Polar lung metabolites in antibiotic-treated versus water-fed male C57BL/6J mice breathing air (HILIC negative-ion LC-MS)

Male C57BL/6J mice drank either plain water or water containing four antibiotics for two weeks, then spent three hours in room air. Lungs were collected a day later and polar metabolites were profiled. Removing the gut microbiota changes which bacterial and diet-derived compounds reach the bloodstream and tissues.

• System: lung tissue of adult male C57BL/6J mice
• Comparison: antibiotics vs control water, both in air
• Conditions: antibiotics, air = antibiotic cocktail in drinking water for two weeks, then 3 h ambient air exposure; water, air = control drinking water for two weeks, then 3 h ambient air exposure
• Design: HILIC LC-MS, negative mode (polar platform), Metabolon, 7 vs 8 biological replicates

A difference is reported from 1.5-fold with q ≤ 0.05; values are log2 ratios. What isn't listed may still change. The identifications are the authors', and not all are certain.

Of 94 compounds tested, 1 was higher and 2 lower in “antibiotics, air” than in “water, air”.

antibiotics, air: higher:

| compound | log2 ratio |
| --- | --- |
| 2-Hydroxyisovaleric acid | +1.1 |

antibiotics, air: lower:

| name | log2 ratio |
| --- | --- |
| Tricarballylic acid | -0.8 |
| Isocitric acid | -0.7 |

Tricarballylic acid, a compound formed by microbes from dietary trans-aconitate, is lower with antibiotics. 2-Hydroxyisovaleric acid, a hydroxy acid derived from valine, is higher.